**Caenorhabditis elegans C46C2.5 (DUF19 domain-containing protein)**

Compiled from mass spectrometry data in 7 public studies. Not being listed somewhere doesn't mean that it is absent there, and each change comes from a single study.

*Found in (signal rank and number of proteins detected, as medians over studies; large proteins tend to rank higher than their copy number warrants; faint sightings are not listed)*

  adult worm | no. 790 of 1900 (1 study)
  whole organism | no. 1500 of 3500 (3 studies, 1200 to 2100)
  whole body | no. 3000 of 4900 (2 studies, 2800 to 3200)

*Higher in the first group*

  single whole adult Caenorhabditis elegans worms | adult day 10 vs adult day 1 | 8.5x (n=10)
  single whole adult Caenorhabditis elegans worms | adult day 5 vs adult day 1 | 4.9x (n=11)
  single whole adult Caenorhabditis elegans worms | adult day 10 vs adult day 5 | 1.7x (n=10)
  insoluble protein aggregates from Caenorhabditis elegans | day 6 vs day 0, wild type | 6.8x (n=3)
  whole adult C. elegans worms | day 5 vs day 1 of adulthood, wild type | 2.1x (n=4)
  whole adult C. elegans worms | day 15 vs day 1 of adulthood, wild type | 5.4x (n=4)
  whole adult Caenorhabditis elegans worms fed E. coli HT115 | adult day 12 vs adult day 2, both control RNAi | 9.6x (n=5)

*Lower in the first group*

  whole adult Caenorhabditis elegans worms fed E. coli HT115 | ncl-1 RNAi vs control RNAi at adult day 12 | 1.7x (n=5)

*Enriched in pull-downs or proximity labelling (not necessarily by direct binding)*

  GFP-Trap pull-downs from Caenorhabditis elegans | GCN-1 pull-down vs N2 control | 5.2x (n=3)